## Bovine endometrial epithelial cells transfected with DPPA3 mRNA versus control cells

Cultured cow endometrial epithelial cells were transfected with in vitro transcribed mRNA for DPPA3, a gene expressed in early embryos and oocytes that helps protect DNA methylation patterns. Embryos release this full-length transcript in extracellular vesicles, so the experiment asks whether it can alter gene expression in the maternal uterine lining. Control cells did not receive DPPA3 mRNA.

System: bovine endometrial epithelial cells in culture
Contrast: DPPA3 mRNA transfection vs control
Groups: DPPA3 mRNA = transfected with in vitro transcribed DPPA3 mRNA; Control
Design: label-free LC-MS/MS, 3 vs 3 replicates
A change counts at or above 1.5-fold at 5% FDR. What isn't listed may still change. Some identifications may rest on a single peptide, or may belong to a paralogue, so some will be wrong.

Of 1671 proteins compared, 1 was higher and 1 lower in “DPPA3 mRNA” than in “Control”.

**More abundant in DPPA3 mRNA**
gene	protein	fold	replicates_agreeing	q
PTTG1IP	PTTG1 interacting protein	2.3-fold	3/3	0.03

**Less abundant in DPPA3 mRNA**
gene	description	fold	replicates_agreeing	q
MANF	Mesencephalic astrocyte-derived neurotrophic factor	2.8-fold	3/3	0.0009

Few proteins pass the strict test here: PTTG1IP, a membrane protein involved in the trafficking of the sodium-iodide symporter, is higher, and MANF, an endoplasmic-reticulum stress-responsive secreted protein, is lower. Introducing foreign mRNA can by itself trigger innate immune and stress responses, so not every difference need stem from DPPA3 activity.